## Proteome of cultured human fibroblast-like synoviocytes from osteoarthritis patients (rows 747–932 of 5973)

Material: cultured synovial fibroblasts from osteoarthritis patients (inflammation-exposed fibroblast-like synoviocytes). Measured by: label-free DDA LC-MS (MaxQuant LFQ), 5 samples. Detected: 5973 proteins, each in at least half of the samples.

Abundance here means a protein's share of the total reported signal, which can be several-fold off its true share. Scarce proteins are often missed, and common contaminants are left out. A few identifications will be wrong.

{"symbol": "IMPDH2", "accession": "P12268", "description": "Inosine-5'-monophosphate dehydrogenase 2", "abundance (ppm)": 230, "detected_in": "5/5"}
{"symbol": "TOMM70", "accession": "O94826", "description": "Mitochondrial import receptor subunit TOM70", "abundance (ppm)": 230, "detected_in": "5/5"}
{"symbol": "UQCRC1", "accession": "P31930", "description": "Cytochrome b-c1 complex subunit 1, mitochondrial", "abundance (ppm)": 230, "detected_in": "5/5"}
{"symbol": "SDHA", "accession": "P31040", "description": "Succinate dehydrogenase [ubiquinone] flavoprotein subunit, mitochondrial", "abundance (ppm)": 230, "detected_in": "5/5"}
{"symbol": "TNC", "accession": "P24821", "description": "Tenascin", "abundance (ppm)": 230, "detected_in": "5/5"}
{"symbol": "GNA11", "accession": "P29992", "description": "Guanine nucleotide-binding protein subunit alpha-11", "abundance (ppm)": 230, "detected_in": "5/5"}
{"symbol": "AK4", "accession": "P27144", "description": "Adenylate kinase 4, mitochondrial", "abundance (ppm)": 230, "detected_in": "5/5"}
{"symbol": "UACA", "accession": "Q9BZF9", "description": "Uveal autoantigen with coiled-coil domains and ankyrin repeats", "abundance (ppm)": 230, "detected_in": "5/5"}
{"symbol": "RPL23", "accession": "P62829", "description": "Large ribosomal subunit protein uL14", "abundance (ppm)": 230, "detected_in": "5/5"}
{"symbol": "TGM2", "accession": "P21980", "description": "Protein-glutamine gamma-glutamyltransferase 2", "abundance (ppm)": 230, "detected_in": "5/5"}
{"symbol": "NAP1L4", "accession": "Q99733", "description": "Nucleosome assembly protein 1-like 4", "abundance (ppm)": 230, "detected_in": "5/5"}
{"symbol": "GART", "accession": "P22102", "description": "Trifunctional purine biosynthetic protein adenosine-3", "abundance (ppm)": 230, "detected_in": "5/5"}
{"symbol": "TPR", "accession": "P12270", "description": "Nucleoprotein TPR", "abundance (ppm)": 230, "detected_in": "5/5"}
{"symbol": "KLC1", "accession": "Q07866", "description": "Kinesin light chain 1", "abundance (ppm)": 230, "detected_in": "5/5"}
{"symbol": "PLCD1", "accession": "P51178", "description": "1-phosphatidylinositol 4,5-bisphosphate phosphodiesterase delta-1", "abundance (ppm)": 230, "detected_in": "5/5"}
{"symbol": "RPL24", "accession": "P83731", "description": "Large ribosomal subunit protein eL24", "abundance (ppm)": 230, "detected_in": "5/5"}
{"symbol": "PDLIM4", "accession": "P50479", "description": "PDZ and LIM domain protein 4", "abundance (ppm)": 230, "detected_in": "5/5"}
{"symbol": "CUTA", "accession": "O60888", "description": "Protein CutA", "abundance (ppm)": 230, "detected_in": "5/5"}
{"symbol": "NIBAN1", "accession": "Q9BZQ8", "description": "Protein Niban 1", "abundance (ppm)": 230, "detected_in": "5/5"}
{"symbol": "PSMD3", "accession": "O43242", "description": "26S proteasome non-ATPase regulatory subunit 3", "abundance (ppm)": 230, "detected_in": "5/5"}
{"symbol": "PSMA2", "accession": "P25787", "description": "Proteasome subunit alpha type-2", "abundance (ppm)": 230, "detected_in": "5/5"}
{"symbol": "USP9X", "accession": "Q93008", "description": "Ubiquitin carboxyl-terminal hydrolase 9X", "abundance (ppm)": 230, "detected_in": "5/5"}
{"symbol": "DDX17", "accession": "Q92841", "description": "Probable ATP-dependent RNA helicase DDX17", "abundance (ppm)": 230, "detected_in": "5/5"}
{"symbol": "PSAT1", "accession": "Q9Y617", "description": "Phosphoserine aminotransferase", "abundance (ppm)": 230, "detected_in": "5/5"}
{"symbol": "DDX5", "accession": "P17844", "description": "Probable ATP-dependent RNA helicase DDX5", "abundance (ppm)": 230, "detected_in": "5/5"}
{"symbol": "SSR1", "accession": "P43307", "description": "Translocon-associated protein subunit alpha", "abundance (ppm)": 230, "detected_in": "5/5"}
{"symbol": "NEXN", "accession": "Q0ZGT2", "description": "Nexilin", "abundance (ppm)": 230, "detected_in": "5/5"}
{"symbol": "MT-CO2", "accession": "P00403", "description": "Cytochrome c oxidase subunit 2", "abundance (ppm)": 230, "detected_in": "5/5"}
{"symbol": "GNAS", "accession": "P63092", "description": "Guanine nucleotide-binding protein G(s) subunit alpha isoforms short", "abundance (ppm)": 230, "detected_in": "5/5"}
{"symbol": "RBCK1", "accession": "Q9BYM8", "description": "RanBP-type and C3HC4-type zinc finger-containing protein 1", "abundance (ppm)": 230, "detected_in": "5/5"}
{"symbol": "SNRNP200", "accession": "O75643", "description": "U5 small nuclear ribonucleoprotein 200 kDa helicase", "abundance (ppm)": 230, "detected_in": "5/5"}
{"symbol": "CYFIP1", "accession": "Q7L576", "description": "Cytoplasmic FMR1-interacting protein 1", "abundance (ppm)": 230, "detected_in": "5/5"}
{"symbol": "ERO1A", "accession": "Q96HE7", "description": "ERO1-like protein alpha", "abundance (ppm)": 230, "detected_in": "5/5"}
{"symbol": "SSBP1", "accession": "Q04837", "description": "Single-stranded DNA-binding protein, mitochondrial", "abundance (ppm)": 230, "detected_in": "5/5"}
{"symbol": "EIF3F", "accession": "O00303", "description": "Eukaryotic translation initiation factor 3 subunit F", "abundance (ppm)": 220, "detected_in": "5/5"}
{"symbol": "HSD17B4", "accession": "P51659", "description": "Peroxisomal multifunctional enzyme type 2", "abundance (ppm)": 220, "detected_in": "5/5"}
{"symbol": "NIT2", "accession": "Q9NQR4", "description": "Omega-amidase NIT2", "abundance (ppm)": 220, "detected_in": "5/5"}
{"symbol": "OTUB1", "accession": "Q96FW1", "description": "Ubiquitin thioesterase OTUB1", "abundance (ppm)": 220, "detected_in": "5/5"}
{"symbol": "SERPINE2", "accession": "P07093", "description": "Glia-derived nexin", "abundance (ppm)": 220, "detected_in": "5/5"}
{"symbol": "FAM120A", "accession": "Q9NZB2", "description": "Constitutive coactivator of PPAR-gamma-like protein 1", "abundance (ppm)": 220, "detected_in": "5/5"}
{"symbol": "SRSF3", "accession": "P84103", "description": "Serine/arginine-rich splicing factor 3", "abundance (ppm)": 220, "detected_in": "5/5"}
{"symbol": "RPS25", "accession": "P62851", "description": "Small ribosomal subunit protein eS25", "abundance (ppm)": 220, "detected_in": "5/5"}
{"symbol": "EIF5", "accession": "P55010", "description": "Eukaryotic translation initiation factor 5", "abundance (ppm)": 220, "detected_in": "5/5"}
{"symbol": "EIF4G2", "accession": "P78344", "description": "Eukaryotic translation initiation factor 4 gamma 2", "abundance (ppm)": 220, "detected_in": "5/5"}
{"symbol": "NDUFS1", "accession": "P28331", "description": "NADH-ubiquinone oxidoreductase 75 kDa subunit, mitochondrial", "abundance (ppm)": 220, "detected_in": "5/5"}
{"symbol": "SNTB2", "accession": "Q13425", "description": "Beta-2-syntrophin", "abundance (ppm)": 220, "detected_in": "5/5"}
{"symbol": "RPL27", "accession": "P61353", "description": "Large ribosomal subunit protein eL27", "abundance (ppm)": 220, "detected_in": "5/5"}
{"symbol": "MTCH2", "accession": "Q9Y6C9", "description": "Mitochondrial carrier homolog 2", "abundance (ppm)": 220, "detected_in": "5/5"}
{"symbol": "REEP5", "accession": "Q00765", "description": "Receptor expression-enhancing protein 5", "abundance (ppm)": 220, "detected_in": "5/5"}
{"symbol": "CCN2", "accession": "P29279", "description": "CCN family member 2", "abundance (ppm)": 220, "detected_in": "5/5"}
{"symbol": "PLEKHO2", "accession": "Q8TD55", "description": "Pleckstrin homology domain-containing family O member 2", "abundance (ppm)": 220, "detected_in": "5/5"}
{"symbol": "STT3A", "accession": "P46977", "description": "Dolichyl-diphosphooligosaccharide--protein glycosyltransferase subunit STT3A", "abundance (ppm)": 220, "detected_in": "5/5"}
{"symbol": "TMOD3", "accession": "Q9NYL9", "description": "Tropomodulin-3", "abundance (ppm)": 220, "detected_in": "5/5"}
{"symbol": "POGLUT3", "accession": "Q7Z4H8", "description": "Protein O-glucosyltransferase 3", "abundance (ppm)": 220, "detected_in": "5/5"}
{"symbol": "DNAJC13", "accession": "O75165", "description": "DnaJ homolog subfamily C member 13", "abundance (ppm)": 220, "detected_in": "5/5"}
{"symbol": "SYNE1", "accession": "Q8NF91", "description": "Nesprin-1", "abundance (ppm)": 220, "detected_in": "5/5"}
{"symbol": "CD47", "accession": "Q08722", "description": "Leukocyte surface antigen CD47", "abundance (ppm)": 220, "detected_in": "5/5"}
{"symbol": "SRM", "accession": "P19623", "description": "Spermidine synthase", "abundance (ppm)": 220, "detected_in": "5/5"}
{"symbol": "MYO6", "accession": "Q9UM54", "description": "Unconventional myosin-VI", "abundance (ppm)": 210, "detected_in": "5/5"}
{"symbol": "AIFM1", "accession": "O95831", "description": "Apoptosis-inducing factor 1, mitochondrial", "abundance (ppm)": 210, "detected_in": "5/5"}
{"symbol": "MAP2K2", "accession": "P36507", "description": "Dual specificity mitogen-activated protein kinase kinase 2", "abundance (ppm)": 210, "detected_in": "5/5"}
{"symbol": "ASS1", "accession": "P00966", "description": "Argininosuccinate synthase", "abundance (ppm)": 210, "detected_in": "5/5"}
{"symbol": "ALDH6A1", "accession": "Q02252", "description": "Methylmalonate-semialdehyde/malonate-semialdehyde dehydrogenase [acylating], mitochondrial", "abundance (ppm)": 210, "detected_in": "5/5"}
{"symbol": "PGM3", "accession": "O95394", "description": "Phosphoacetylglucosamine mutase", "abundance (ppm)": 210, "detected_in": "5/5"}
{"symbol": "SUMO2", "accession": "P61956", "description": "Small ubiquitin-related modifier 2", "abundance (ppm)": 210, "detected_in": "5/5"}
{"symbol": "EZR", "accession": "P15311", "description": "Ezrin", "abundance (ppm)": 210, "detected_in": "5/5"}
{"symbol": "RAB2A", "accession": "P61019", "description": "Ras-related protein Rab-2A", "abundance (ppm)": 210, "detected_in": "5/5"}
{"symbol": "DDT/DDTL", "accession": "P30046", "description": "D-dopachrome decarboxylase", "abundance (ppm)": 210, "detected_in": "5/5"}
{"symbol": "H2BC21/H2BC11/H2BC3/…", "accession": "Q16778", "description": "Histone H2B type 2-E", "abundance (ppm)": 210, "detected_in": "5/5"}
{"symbol": "RECK", "accession": "O95980", "description": "Reversion-inducing cysteine-rich protein with Kazal motifs", "abundance (ppm)": 210, "detected_in": "5/5"}
{"symbol": "PSMB7", "accession": "Q99436", "description": "Proteasome subunit beta type-7", "abundance (ppm)": 210, "detected_in": "5/5"}
{"symbol": "CTSL", "accession": "P07711", "description": "Procathepsin L", "abundance (ppm)": 210, "detected_in": "5/5"}
{"symbol": "TUBB8", "accession": "Q3ZCM7", "description": "Tubulin beta-8 chain", "abundance (ppm)": 210, "detected_in": "5/5"}
{"symbol": "ELOB", "accession": "Q15370", "description": "Elongin-B", "abundance (ppm)": 210, "detected_in": "5/5"}
{"symbol": "AKR1C2", "accession": "P52895", "description": "Aldo-keto reductase family 1 member C2", "abundance (ppm)": 210, "detected_in": "5/5"}
{"symbol": "SUCLG2", "accession": "Q96I99", "description": "Succinate--CoA ligase [GDP-forming] subunit beta, mitochondrial", "abundance (ppm)": 210, "detected_in": "5/5"}
{"symbol": "FAH", "accession": "P16930", "description": "Fumarylacetoacetase", "abundance (ppm)": 210, "detected_in": "5/5"}
{"symbol": "RPS21", "accession": "P63220", "description": "Small ribosomal subunit protein eS21", "abundance (ppm)": 210, "detected_in": "5/5"}
{"symbol": "PC", "accession": "P11498", "description": "Pyruvate carboxylase, mitochondrial", "abundance (ppm)": 210, "detected_in": "5/5"}
{"symbol": "VWA5A", "accession": "O00534", "description": "von Willebrand factor A domain-containing protein 5A", "abundance (ppm)": 210, "detected_in": "5/5"}
{"symbol": "GRN", "accession": "P28799", "description": "Progranulin", "abundance (ppm)": 210, "detected_in": "5/5"}
{"symbol": "PAK2", "accession": "Q13177", "description": "Serine/threonine-protein kinase PAK 2", "abundance (ppm)": 210, "detected_in": "5/5"}
{"symbol": "DAB2", "accession": "P98082", "description": "Disabled homolog 2", "abundance (ppm)": 210, "detected_in": "5/5"}
{"symbol": "MYL3", "accession": "P08590", "description": "Myosin light chain 3", "abundance (ppm)": 210, "detected_in": "4/5"}
{"symbol": "VAMP3", "accession": "Q15836", "description": "Vesicle-associated membrane protein 3", "abundance (ppm)": 210, "detected_in": "5/5"}
{"symbol": "FDXR", "accession": "P22570", "description": "NADPH:adrenodoxin oxidoreductase, mitochondrial", "abundance (ppm)": 210, "detected_in": "5/5"}
{"symbol": "PDHB", "accession": "P11177", "description": "Pyruvate dehydrogenase E1 component subunit beta, mitochondrial", "abundance (ppm)": 210, "detected_in": "5/5"}
{"symbol": "DDB1", "accession": "Q16531", "description": "DNA damage-binding protein 1", "abundance (ppm)": 210, "detected_in": "5/5"}
{"symbol": "PARVA", "accession": "Q9NVD7", "description": "Alpha-parvin", "abundance (ppm)": 210, "detected_in": "5/5"}
{"symbol": "CDV3", "accession": "Q9UKY7", "description": "Protein CDV3 homolog", "abundance (ppm)": 210, "detected_in": "5/5"}
{"symbol": "CDC37", "accession": "Q16543", "description": "Hsp90 co-chaperone Cdc37", "abundance (ppm)": 210, "detected_in": "5/5"}
{"symbol": "MYO1E", "accession": "Q12965", "description": "Unconventional myosin-Ie", "abundance (ppm)": 210, "detected_in": "5/5"}
{"symbol": "UBA6", "accession": "A0AVT1", "description": "Ubiquitin-like modifier-activating enzyme 6", "abundance (ppm)": 210, "detected_in": "5/5"}
{"symbol": "CLIP1", "accession": "P30622", "description": "CAP-Gly domain-containing linker protein 1", "abundance (ppm)": 210, "detected_in": "5/5"}
{"symbol": "STAT3", "accession": "P40763", "description": "Signal transducer and activator of transcription 3", "abundance (ppm)": 210, "detected_in": "5/5"}
{"symbol": "PSME2", "accession": "Q9UL46", "description": "Proteasome activator complex subunit 2", "abundance (ppm)": 210, "detected_in": "5/5"}
{"symbol": "RSU1", "accession": "Q15404", "description": "Ras suppressor protein 1", "abundance (ppm)": 210, "detected_in": "5/5"}
{"symbol": "PLOD1", "accession": "Q02809", "description": "Procollagen-lysine,2-oxoglutarate 5-dioxygenase 1", "abundance (ppm)": 210, "detected_in": "5/5"}
{"symbol": "FARSB", "accession": "Q9NSD9", "description": "Phenylalanine--tRNA ligase beta subunit", "abundance (ppm)": 210, "detected_in": "5/5"}
{"symbol": "SRSF1", "accession": "Q07955", "description": "Serine/arginine-rich splicing factor 1", "abundance (ppm)": 210, "detected_in": "5/5"}
{"symbol": "XPNPEP1", "accession": "Q9NQW7", "description": "Xaa-Pro aminopeptidase 1", "abundance (ppm)": 210, "detected_in": "5/5"}
{"symbol": "ERH", "accession": "P84090", "description": "Enhancer of rudimentary homolog", "abundance (ppm)": 200, "detected_in": "5/5"}
{"symbol": "FLII", "accession": "Q13045", "description": "Protein flightless-1 homolog", "abundance (ppm)": 200, "detected_in": "5/5"}
{"symbol": "LAMP2", "accession": "P13473", "description": "Lysosome-associated membrane glycoprotein 2", "abundance (ppm)": 200, "detected_in": "5/5"}
{"symbol": "UBE2V1", "accession": "Q13404", "description": "Ubiquitin-conjugating enzyme E2 variant 1", "abundance (ppm)": 200, "detected_in": "5/5"}
{"symbol": "STX7", "accession": "O15400", "description": "Syntaxin-7", "abundance (ppm)": 200, "detected_in": "5/5"}
{"symbol": "BAX", "accession": "Q07812", "description": "Apoptosis regulator BAX", "abundance (ppm)": 200, "detected_in": "5/5"}
{"symbol": "EIF3E", "accession": "P60228", "description": "Eukaryotic translation initiation factor 3 subunit E", "abundance (ppm)": 200, "detected_in": "5/5"}
{"symbol": "NAGK", "accession": "Q9UJ70", "description": "N-acetyl-D-glucosamine kinase", "abundance (ppm)": 200, "detected_in": "5/5"}
{"symbol": "ANP32A", "accession": "P39687", "description": "Acidic leucine-rich nuclear phosphoprotein 32 family member A", "abundance (ppm)": 200, "detected_in": "5/5"}
{"symbol": "GPD2", "accession": "P43304", "description": "Glycerol-3-phosphate dehydrogenase, mitochondrial", "abundance (ppm)": 200, "detected_in": "5/5"}
{"symbol": "TWF1", "accession": "Q12792", "description": "Twinfilin-1", "abundance (ppm)": 200, "detected_in": "5/5"}
{"symbol": "HNRNPDL", "accession": "O14979", "description": "Heterogeneous nuclear ribonucleoprotein D-like", "abundance (ppm)": 200, "detected_in": "5/5"}
{"symbol": "CCDC6", "accession": "Q16204", "description": "Coiled-coil domain-containing protein 6", "abundance (ppm)": 200, "detected_in": "5/5"}
{"symbol": "MAPRE1", "accession": "Q15691", "description": "Microtubule-associated protein RP/EB family member 1", "abundance (ppm)": 200, "detected_in": "5/5"}
{"symbol": "PLOD2", "accession": "O00469", "description": "Procollagen-lysine,2-oxoglutarate 5-dioxygenase 2", "abundance (ppm)": 200, "detected_in": "5/5"}
{"symbol": "HMOX1", "accession": "P09601", "description": "Heme oxygenase 1", "abundance (ppm)": 200, "detected_in": "5/5"}
{"symbol": "RPS26/RPS26P11", "accession": "P62854", "description": "Small ribosomal subunit protein eS26", "abundance (ppm)": 200, "detected_in": "5/5"}
{"symbol": "DYNC1I2", "accession": "Q13409", "description": "Cytoplasmic dynein 1 intermediate chain 2", "abundance (ppm)": 200, "detected_in": "5/5"}
{"symbol": "SWAP70", "accession": "Q9UH65", "description": "Switch-associated protein 70", "abundance (ppm)": 200, "detected_in": "5/5"}
{"symbol": "ARPC3", "accession": "O15145", "description": "Actin-related protein 2/3 complex subunit 3", "abundance (ppm)": 200, "detected_in": "5/5"}
{"symbol": "EIF2S2", "accession": "P20042", "description": "Eukaryotic translation initiation factor 2 subunit 2", "abundance (ppm)": 200, "detected_in": "5/5"}
{"symbol": "UPF1", "accession": "Q92900", "description": "Regulator of nonsense transcripts 1", "abundance (ppm)": 200, "detected_in": "5/5"}
{"symbol": "ENO2", "accession": "P09104", "description": "Gamma-enolase", "abundance (ppm)": 200, "detected_in": "5/5"}
{"symbol": "DST", "accession": "Q03001", "description": "Dystonin", "abundance (ppm)": 200, "detected_in": "5/5"}
{"symbol": "SPAG9", "accession": "O60271", "description": "C-Jun-amino-terminal kinase-interacting protein 4", "abundance (ppm)": 200, "detected_in": "5/5"}
{"symbol": "SYNE3", "accession": "Q6ZMZ3", "description": "Nesprin-3", "abundance (ppm)": 200, "detected_in": "5/5"}
{"symbol": "ADIRF", "accession": "Q15847", "description": "Adipogenesis regulatory factor", "abundance (ppm)": 200, "detected_in": "5/5"}
{"symbol": "TRIOBP", "accession": "Q9H2D6", "description": "TRIO and F-actin-binding protein", "abundance (ppm)": 200, "detected_in": "5/5"}
{"symbol": "CAD", "accession": "P27708", "description": "Multifunctional protein CAD", "abundance (ppm)": 200, "detected_in": "5/5"}
{"symbol": "HGS", "accession": "O14964", "description": "Hepatocyte growth factor-regulated tyrosine kinase substrate", "abundance (ppm)": 200, "detected_in": "5/5"}
{"symbol": "BTF3L4", "accession": "Q96K17", "description": "Transcription factor BTF3 homolog 4", "abundance (ppm)": 200, "detected_in": "5/5"}
{"symbol": "HIBADH", "accession": "P31937", "description": "3-hydroxyisobutyrate dehydrogenase, mitochondrial", "abundance (ppm)": 200, "detected_in": "5/5"}
{"symbol": "SBDS", "accession": "Q9Y3A5", "description": "Ribosome maturation protein SBDS", "abundance (ppm)": 190, "detected_in": "5/5"}
{"symbol": "MAN2C1", "accession": "Q9NTJ4", "description": "Alpha-mannosidase 2C1", "abundance (ppm)": 190, "detected_in": "5/5"}
{"symbol": "SNX18", "accession": "Q96RF0", "description": "Sorting nexin-18", "abundance (ppm)": 190, "detected_in": "5/5"}
{"symbol": "GALNT1", "accession": "Q10472", "description": "Polypeptide N-acetylgalactosaminyltransferase 1", "abundance (ppm)": 190, "detected_in": "5/5"}
{"symbol": "CRTAP", "accession": "O75718", "description": "Cartilage-associated protein", "abundance (ppm)": 190, "detected_in": "5/5"}
{"symbol": "ECPAS", "accession": "Q5VYK3", "description": "Proteasome adapter and scaffold protein ECM29", "abundance (ppm)": 190, "detected_in": "5/5"}
{"symbol": "SNX2", "accession": "O60749", "description": "Sorting nexin-2", "abundance (ppm)": 190, "detected_in": "5/5"}
{"symbol": "RPS17", "accession": "P08708", "description": "Small ribosomal subunit protein eS17", "abundance (ppm)": 190, "detected_in": "5/5"}
{"symbol": "CFL2", "accession": "Q9Y281", "description": "Cofilin-2", "abundance (ppm)": 190, "detected_in": "5/5"}
{"symbol": "CRYZ", "accession": "Q08257", "description": "Quinone oxidoreductase", "abundance (ppm)": 190, "detected_in": "5/5"}
{"symbol": "KARS1", "accession": "Q15046", "description": "Lysine--tRNA ligase", "abundance (ppm)": 190, "detected_in": "5/5"}
{"symbol": "GOT1", "accession": "P17174", "description": "Aspartate aminotransferase, cytoplasmic", "abundance (ppm)": 190, "detected_in": "5/5"}
{"symbol": "LONP1", "accession": "P36776", "description": "Lon protease homolog, mitochondrial", "abundance (ppm)": 190, "detected_in": "5/5"}
{"symbol": "PTGES3", "accession": "Q15185", "description": "Prostaglandin E synthase 3", "abundance (ppm)": 190, "detected_in": "5/5"}
{"symbol": "NUBP2", "accession": "Q9Y5Y2", "description": "Cytosolic Fe-S cluster assembly factor NUBP2", "abundance (ppm)": 190, "detected_in": "5/5"}
{"symbol": "BAG3", "accession": "O95817", "description": "BAG family molecular chaperone regulator 3", "abundance (ppm)": 190, "detected_in": "5/5"}
{"symbol": "LRRC47", "accession": "Q8N1G4", "description": "Leucine-rich repeat-containing protein 47", "abundance (ppm)": 190, "detected_in": "5/5"}
{"symbol": "SNX3", "accession": "O60493", "description": "Sorting nexin-3", "abundance (ppm)": 190, "detected_in": "5/5"}
{"symbol": "DLAT", "accession": "P10515", "description": "Dihydrolipoyllysine-residue acetyltransferase component of pyruvate dehydrogenase complex, mitochondrial", "abundance (ppm)": 190, "detected_in": "5/5"}
{"symbol": "FKBP1A", "accession": "P62942", "description": "Peptidyl-prolyl cis-trans isomerase FKBP1A", "abundance (ppm)": 190, "detected_in": "5/5"}
{"symbol": "GOLGA3", "accession": "Q08378", "description": "Golgin subfamily A member 3", "abundance (ppm)": 190, "detected_in": "5/5"}
{"symbol": "EMD", "accession": "P50402", "description": "Emerin", "abundance (ppm)": 190, "detected_in": "5/5"}
{"symbol": "VPS29", "accession": "Q9UBQ0", "description": "Vacuolar protein sorting-associated protein 29", "abundance (ppm)": 190, "detected_in": "5/5"}
{"symbol": "ATP6V1E1", "accession": "P36543", "description": "V-type proton ATPase subunit E 1", "abundance (ppm)": 190, "detected_in": "5/5"}
{"symbol": "LMAN1", "accession": "P49257", "description": "Protein ERGIC-53", "abundance (ppm)": 190, "detected_in": "5/5"}
{"symbol": "ACAA1", "accession": "P09110", "description": "3-ketoacyl-CoA thiolase, peroxisomal", "abundance (ppm)": 190, "detected_in": "5/5"}
{"symbol": "TFG", "accession": "Q92734", "description": "Protein TFG", "abundance (ppm)": 180, "detected_in": "5/5"}
{"symbol": "CD9", "accession": "P21926", "description": "CD9 antigen", "abundance (ppm)": 180, "detected_in": "5/5"}
{"symbol": "GSPT1", "accession": "P15170", "description": "Eukaryotic peptide chain release factor GTP-binding subunit ERF3A", "abundance (ppm)": 180, "detected_in": "5/5"}
{"symbol": "RPL35", "accession": "P42766", "description": "Large ribosomal subunit protein uL29", "abundance (ppm)": 180, "detected_in": "5/5"}
{"symbol": "ATOX1", "accession": "O00244", "description": "Copper transport protein ATOX1", "abundance (ppm)": 180, "detected_in": "5/5"}
{"symbol": "MAT2A", "accession": "P31153", "description": "S-adenosylmethionine synthase isoform type-2", "abundance (ppm)": 180, "detected_in": "5/5"}
{"symbol": "NCKAP1", "accession": "Q9Y2A7", "description": "Nck-associated protein 1", "abundance (ppm)": 180, "detected_in": "5/5"}
{"symbol": "UQCRC2", "accession": "P22695", "description": "Cytochrome b-c1 complex subunit 2, mitochondrial", "abundance (ppm)": 180, "detected_in": "5/5"}
{"symbol": "EIF5B", "accession": "O60841", "description": "Eukaryotic translation initiation factor 5B", "abundance (ppm)": 180, "detected_in": "5/5"}
{"symbol": "PALM", "accession": "O75781", "description": "Paralemmin-1", "abundance (ppm)": 180, "detected_in": "5/5"}
{"symbol": "RO60", "accession": "P10155", "description": "RNA-binding protein RO60", "abundance (ppm)": 180, "detected_in": "5/5"}
{"symbol": "HNRNPUL1", "accession": "Q9BUJ2", "description": "Heterogeneous nuclear ribonucleoprotein U-like protein 1", "abundance (ppm)": 180, "detected_in": "5/5"}
{"symbol": "TMEM119", "accession": "Q4V9L6", "description": "Transmembrane protein 119", "abundance (ppm)": 180, "detected_in": "5/5"}
{"symbol": "FAU", "accession": "P62861", "description": "Ubiquitin-like FUBI-ribosomal protein eS30 fusion protein", "abundance (ppm)": 180, "detected_in": "5/5"}
{"symbol": "TMED9", "accession": "Q9BVK6", "description": "Transmembrane emp24 domain-containing protein 9", "abundance (ppm)": 180, "detected_in": "5/5"}
{"symbol": "SPR", "accession": "P35270", "description": "Sepiapterin reductase", "abundance (ppm)": 180, "detected_in": "5/5"}
{"symbol": "COX5A", "accession": "P20674", "description": "Cytochrome c oxidase subunit 5A, mitochondrial", "abundance (ppm)": 180, "detected_in": "5/5"}
{"symbol": "RUVBL2", "accession": "Q9Y230", "description": "RuvB-like 2", "abundance (ppm)": 180, "detected_in": "5/5"}
{"symbol": "ATP5F1C", "accession": "P36542", "description": "ATP synthase F(1) complex subunit gamma, mitochondrial", "abundance (ppm)": 180, "detected_in": "5/5"}
{"symbol": "LETM1", "accession": "O95202", "description": "Mitochondrial proton/calcium exchanger protein", "abundance (ppm)": 180, "detected_in": "5/5"}
{"symbol": "RPS15A", "accession": "P62244", "description": "Small ribosomal subunit protein uS8", "abundance (ppm)": 180, "detected_in": "5/5"}
{"symbol": "HSPH1", "accession": "Q92598", "description": "Heat shock protein 105 kDa", "abundance (ppm)": 180, "detected_in": "5/5"}
{"symbol": "RPS10", "accession": "A0A1W2PQS6", "description": "", "abundance (ppm)": 180, "detected_in": "5/5"}
{"symbol": "CDC42BPB", "accession": "Q9Y5S2", "description": "Serine/threonine-protein kinase MRCK beta", "abundance (ppm)": 180, "detected_in": "5/5"}
{"symbol": "CHMP4B", "accession": "Q9H444", "description": "Charged multivesicular body protein 4b", "abundance (ppm)": 180, "detected_in": "5/5"}
{"symbol": "GATD3", "accession": "H7C1F6", "description": "Glutamine amidotransferase class 1 domain containing 3", "abundance (ppm)": 180, "detected_in": "5/5"}
{"symbol": "RFTN1", "accession": "Q14699", "description": "Raftlin", "abundance (ppm)": 180, "detected_in": "5/5"}